Candida albicans CYS3 – cystathionine gamma-lyase

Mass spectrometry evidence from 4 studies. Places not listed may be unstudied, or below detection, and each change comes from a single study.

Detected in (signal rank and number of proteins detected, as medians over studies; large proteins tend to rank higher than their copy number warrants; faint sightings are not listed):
  cultured cells: no. 340 of 3600 (3 studies, 59 to 480)
  bone marrow-derived macrophages (Mus musculus with Candida albicans): no. 2700 of 9300 (1 study)

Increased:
  Candida albicans cells | 60 min copper stress vs before copper, wild type | 1.6x (n=2)

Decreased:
  Candida albicans cells | gid4 deletion vs wild type, before copper stress | 1.5x (n=3)
  Candida albicans cells | gid4 deletion vs wild type, 60 min copper stress | 1.5x (n=2)